**G protein-coupled receptor class C group 5 member A (GPRC5A), Canis lupus [F1PHN5]**

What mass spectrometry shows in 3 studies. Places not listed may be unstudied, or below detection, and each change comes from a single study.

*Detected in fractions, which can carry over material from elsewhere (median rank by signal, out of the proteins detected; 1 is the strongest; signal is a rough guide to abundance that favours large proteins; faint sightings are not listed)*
dog uterine stromal cells, extracellular vesicles [#300 of 2200 (1 study)]

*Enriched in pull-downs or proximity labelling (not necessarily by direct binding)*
OSBP-TurboID vs wild-type cells without TurboID, in streptavidin pull-downs from canine MDCK cells stably expressing OSBP-TurboID-HA vs streptavidin pull-downs from wild-type canine MDCK cells without TurboID: 10-fold (n=3)
claudin 10b pull-down vs GFP alone, in anti-GFP pull-downs from MDCK-C7 cells expressing tagged human claudins or GFP: quantified only in Claudin 10b (n=4)
claudin 5 pull-down vs GFP alone, in anti-GFP pull-downs from MDCK-C7 cells expressing tagged human claudins or GFP: 9.2-fold (n=4)